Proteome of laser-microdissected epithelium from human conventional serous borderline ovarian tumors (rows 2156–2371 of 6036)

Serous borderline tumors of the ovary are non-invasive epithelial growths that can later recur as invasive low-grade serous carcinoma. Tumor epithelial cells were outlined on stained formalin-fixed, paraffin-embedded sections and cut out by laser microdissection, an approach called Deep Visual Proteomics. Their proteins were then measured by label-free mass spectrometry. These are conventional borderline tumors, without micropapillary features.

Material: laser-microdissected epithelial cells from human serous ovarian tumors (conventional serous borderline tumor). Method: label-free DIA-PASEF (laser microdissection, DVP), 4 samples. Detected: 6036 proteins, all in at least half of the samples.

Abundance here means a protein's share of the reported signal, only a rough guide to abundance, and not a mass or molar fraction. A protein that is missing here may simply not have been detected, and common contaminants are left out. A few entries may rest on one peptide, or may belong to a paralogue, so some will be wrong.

2156. TMEM11 [P17152] [50 ppm]
2157. DLG1 [Q12959] [50 ppm]
2158. ABHD16A [O95870] [50 ppm]
2159. NOC2L [Q9Y3T9] [50 ppm]
2160. NPC2 [P61916] [50 ppm]
2161. SARS2 [Q9NP81] [50 ppm]
2162. BRD4 [O60885] [50 ppm]
2163. MEIS1 [O00470] [50 ppm]
2164. CHDH [Q8NE62] [50 ppm]
2165. SFXN2 [Q96NB2] [50 ppm]
2166. POTEF [A5A3E0] [50 ppm]
2167. BLVRB [P30043] [50 ppm]
2168. PON2 [Q15165] [50 ppm]
2169. AASDHPPT [Q9NRN7] [50 ppm]
2170. TCEAL3 [Q969E4] [50 ppm]
2171. CPOX [P36551] [50 ppm]
2172. MAP2K6 [P52564] [50 ppm]
2173. ROM1 [Q03395] [50 ppm]
2174. SSR3 [Q9UNL2] [49 ppm]
2175. ANKFY1 [Q9P2R3] [49 ppm]
2176. CHMP2B [Q9UQN3] [49 ppm]
2177. HMG20A [Q9NP66] [49 ppm]
2178. NAPA [P54920] [49 ppm]
2179. RBM47 [A0AV96] [49 ppm]
2180. SUMF2 [Q8NBJ7] [49 ppm]
2181. MRPS23 [Q9Y3D9] [49 ppm]
2182. BYSL [Q13895] [49 ppm]
2183. CASP3 [P42574] [49 ppm]
2184. RPL7L1 [Q6DKI1] [49 ppm]
2185. PNPO [Q9NVS9] [49 ppm]
2186. FUCA2 [Q9BTY2] [49 ppm]
2187. TRIM22 [Q8IYM9] [49 ppm]
2188. RTF1 [Q92541] [49 ppm]
2189. SRRM1 [Q8IYB3] [49 ppm]
2190. SAFB2 [Q14151] [49 ppm]
2191. MAFF [Q9ULX9] [49 ppm]
2192. GOLM2 [Q6P4E1] [49 ppm]
2193. RGS22 [Q8NE09] [49 ppm]
2194. ZC2HC1A [Q96GY0] [49 ppm]
2195. NUDCD3 [Q8IVD9] [49 ppm]
2196. NUDT16L1 [Q9BRJ7] [49 ppm]
2197. RUFY1 [Q96T51] [49 ppm]
2198. GALNT6 [Q8NCL4] [49 ppm]
2199. MRPL50 [Q8N5N7] [49 ppm]
2200. ANTXR2 [P58335] [49 ppm]
2201. SKIC3 [Q6PGP7] [49 ppm]
2202. PLEKHS1 [Q5SXH7] [49 ppm]
2203. GLG1 [Q92896] [49 ppm]
2204. HDHD5 [Q9BXW7] [49 ppm]
2205. GATD1 [Q8NB37] [49 ppm]
2206. KIF3B [O15066] [49 ppm]
2207. NDUFB9 [Q9Y6M9] [49 ppm]
2208. COG5 [Q9UP83] [49 ppm]
2209. AKR1C3 [P42330] [49 ppm]
2210. CARD19 [Q96LW7] [49 ppm]
2211. MRPS22 [P82650] [48 ppm]
2212. NCBP3 [Q53F19] [48 ppm]
2213. GUK1 [Q16774] [48 ppm]
2214. RABL6 [Q3YEC7] [48 ppm]
2215. MBD2 [Q9UBB5] [48 ppm]
2216. CCDC127 [Q96BQ5] [48 ppm]
2217. OGA [O60502] [48 ppm]
2218. FKBP8 [Q14318] [48 ppm]
2219. DDX52 [Q9Y2R4] [48 ppm]
2220. NAT14 [Q8WUY8] [48 ppm]
2221. RNF40 [O75150] [48 ppm]
2222. RFX8 [Q6ZV50] [48 ppm, seen in 3 of 4]
2223. MAVS [Q7Z434] [48 ppm]
2224. AQR [O60306] [48 ppm]
2225. TMTC4 [Q5T4D3] [48 ppm]
2226. EMG1 [Q92979] [48 ppm]
2227. ERG28 [Q9UKR5] [48 ppm]
2228. HMGA2 [P52926] [48 ppm]
2229. MARCKS [P29966] [48 ppm]
2230. DBNL [Q9UJU6] [48 ppm]
2231. STK38 [Q15208] [48 ppm]
2232. XPNPEP1 [Q9NQW7] [48 ppm]
2233. CDH24 [Q86UP0] [48 ppm]
2234. NUP54 [Q7Z3B4] [48 ppm]
2235. CFB [P00751] [47 ppm]
2236. FIS1 [Q9Y3D6] [47 ppm]
2237. HLA-G [P17693] [47 ppm]
2238. TYMP [P19971] [47 ppm]
2239. NOC3L [Q8WTT2] [47 ppm]
2240. BASP1 [P80723] [47 ppm]
2241. SHMT1 [P34896] [47 ppm]
2242. PARP4 [Q9UKK3] [47 ppm]
2243. TOM1 [O60784] [47 ppm]
2244. DDX24 [Q9GZR7] [47 ppm]
2245. ZC3H18 [Q86VM9] [47 ppm]
2246. ILVBL [A1L0T0] [47 ppm]
2247. MCM4 [P33991] [47 ppm]
2248. HSPA1L [P34931] [47 ppm]
2249. BMS1 [Q14692] [47 ppm]
2250. DDI2 [Q5TDH0] [47 ppm]
2251. EMC8 [O43402] [47 ppm]
2252. DNAJC11 [Q9NVH1] [47 ppm]
2253. IFT172 [Q9UG01] [47 ppm]
2254. JPH4 [Q96JJ6] [47 ppm]
2255. CPSF3 [Q9UKF6] [47 ppm]
2256. UTP14A [Q9BVJ6] [47 ppm]
2257. TMED1 [Q13445] [47 ppm]
2258. HEBP1 [Q9NRV9] [47 ppm]
2259. CSK [P41240] [47 ppm]
2260. MSI2 [Q96DH6] [47 ppm]
2261. DES [P17661] [47 ppm]
2262. PTMS [P20962] [47 ppm]
2263. MAP1LC3B2/MAP1LC3B/MAP1LC3A [A6NCE7] [47 ppm]
2264. MMAB [Q96EY8] [47 ppm]
2265. MRPL15 [Q9P015] [47 ppm]
2266. OSCP1 [Q8WVF1] [47 ppm]
2267. CEP41 [Q9BYV8] [47 ppm]
2268. TRIM2 [Q9C040] [46 ppm]
2269. AKAP17A [Q02040] [46 ppm]
2270. XPR1 [Q9UBH6] [46 ppm]
2271. CUL4A [Q13619] [46 ppm]
2272. KLC4 [Q9NSK0] [46 ppm]
2273. CBX5 [P45973] [46 ppm]
2274. BACC1 [Q8IXM2] [46 ppm]
2275. WASL [O00401] [46 ppm]
2276. IMP4 [Q96G21] [46 ppm]
2277. THOC5 [Q13769] [46 ppm]
2278. KCTD16 [Q68DU8] [46 ppm]
2279. NOL9 [Q5SY16] [46 ppm]
2280. TMEM238 [C9JI98] [46 ppm]
2281. TEX264 [Q9Y6I9] [46 ppm]
2282. NDUFA6 [P56556] [46 ppm]
2283. CTNNA2 [P26232] [46 ppm]
2284. ELMO3 [Q96BJ8] [46 ppm]
2285. ZC3H15 [Q8WU90] [46 ppm]
2286. PPT1 [P50897] [46 ppm]
2287. GPD1L [Q8N335] [46 ppm]
2288. COLGALT1 [Q8NBJ5] [46 ppm]
2289. RABL2B [Q9UNT1] [46 ppm]
2290. PRPS2 [P11908] [46 ppm]
2291. CIB1 [Q99828] [46 ppm]
2292. PTPN23 [Q9H3S7] [46 ppm]
2293. ADAP1 [O75689] [46 ppm]
2294. NDUFB5 [O43674] [46 ppm]
2295. DOCK6 [Q96HP0] [46 ppm]
2296. WFS1 [O76024] [46 ppm]
2297. EIF4G2 [P78344] [46 ppm]
2298. PPP6R1 [Q9UPN7] [46 ppm]
2299. PWP1 [Q13610] [46 ppm]
2300. STRAP [Q9Y3F4] [46 ppm]
2301. PUM3 [Q15397] [46 ppm]
2302. SLC12A7 [Q9Y666] [46 ppm]
2303. CPNE2 [Q96FN4] [46 ppm]
2304. LHPP [Q9H008] [46 ppm]
2305. SLC16A3 [O15427] [46 ppm]
2306. RIC8A [Q9NPQ8] [46 ppm]
2307. LCN2 [P80188] [46 ppm]
2308. COG7 [P83436] [45 ppm]
2309. MSH6 [P52701] [45 ppm]
2310. RPS15 [P62841] [45 ppm]
2311. PRKAG1 [P54619] [45 ppm]
2312. FMR1 [Q06787] [45 ppm]
2313. CTR9 [Q6PD62] [45 ppm]
2314. RDH13 [Q8NBN7] [45 ppm]
2315. KGD4 [P82909] [45 ppm]
2316. RER1 [O15258] [45 ppm]
2317. EXOSC6 [Q5RKV6] [45 ppm]
2318. NDFIP1 [Q9BT67] [45 ppm]
2319. MRPL44 [Q9H9J2] [45 ppm]
2320. STK24 [Q9Y6E0] [45 ppm]
2321. VPS13C [Q709C8] [45 ppm]
2322. SF3B4 [Q15427] [45 ppm]
2323. ASH2L [Q9UBL3] [45 ppm]
2324. DDX19A [Q9NUU7] [45 ppm]
2325. AGRN [O00468] [45 ppm]
2326. DPCD [Q9BVM2] [45 ppm]
2327. PODXL [O00592] [45 ppm]
2328. TRAM1 [Q15629] [45 ppm]
2329. SS18 [Q15532] [45 ppm]
2330. NUP85 [Q9BW27] [45 ppm]
2331. CNOT1 [A5YKK6] [45 ppm]
2332. KDSR [Q06136] [45 ppm]
2333. VPS25 [Q9BRG1] [45 ppm]
2334. SNTB1 [Q13884] [45 ppm]
2335. ABCF1 [Q8NE71] [45 ppm]
2336. MAPK13 [O15264] [45 ppm]
2337. CAB39L [Q9H9S4] [45 ppm]
2338. GC [P02774] [45 ppm]
2339. NDUFB8 [O95169] [45 ppm]
2340. GLS [O94925] [45 ppm, seen in 3 of 4]
2341. TRIP12 [Q14669] [45 ppm]
2342. ADNP [Q9H2P0] [45 ppm]
2343. PTPN6 [P29350] [45 ppm]
2344. ZMAT2 [Q96NC0] [45 ppm]
2345. CERS2 [Q96G23] [44 ppm]
2346. ASL [P04424] [44 ppm]
2347. UBXN6 [Q9BZV1] [44 ppm]
2348. COG4 [Q9H9E3] [44 ppm]
2349. RABAC1 [Q9UI14] [44 ppm]
2350. SIN3A [Q96ST3] [44 ppm]
2351. COA3 [Q9Y2R0] [44 ppm]
2352. SCFD2 [Q8WU76] [44 ppm]
2353. DHCR7 [Q9UBM7] [44 ppm]
2354. FTH1 [P02794] [44 ppm]
2355. PPIG [Q13427] [44 ppm]
2356. FAM50A [Q14320] [44 ppm]
2357. CORO1C [Q9ULV4] [44 ppm]
2358. PITPNM1 [O00562] [44 ppm]
2359. GBP2 [P32456] [44 ppm]
2360. MTM1 [Q13496] [44 ppm]
2361. MCM2 [P49736] [44 ppm]
2362. VWA8 [A3KMH1] [44 ppm]
2363. LEMD3 [Q9Y2U8] [44 ppm]
2364. CDC42BPB [Q9Y5S2] [44 ppm]
2365. PDE4DIP [Q5VU43] [44 ppm]
2366. CSNK1A1 [P48729] [44 ppm]
2367. CD1D [P15813] [44 ppm]
2368. GFM2 [Q969S9] [44 ppm]
2369. ANPEP [P15144] [44 ppm, seen in 3 of 4]
2370. UBE2O [Q9C0C9] [44 ppm]
2371. DARS2 [Q6PI48] [44 ppm]